**cyclin-dependent kinase 3 isoform X3 (CDK3) in Sus scrofa**

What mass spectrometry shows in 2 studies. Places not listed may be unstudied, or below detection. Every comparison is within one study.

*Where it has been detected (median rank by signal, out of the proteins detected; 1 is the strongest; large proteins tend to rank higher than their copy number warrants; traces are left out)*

- right atrium: rank 1400 of 5200 (1 study)
- left ventricle: rank 1800 of 5000 (1 study)
- airway leukocytes: rank 1300 of 2400 (1 study)
- left atrium: rank 2200 of 5200 (1 study)
- right ventricle: rank 2500 of 5000 (1 study)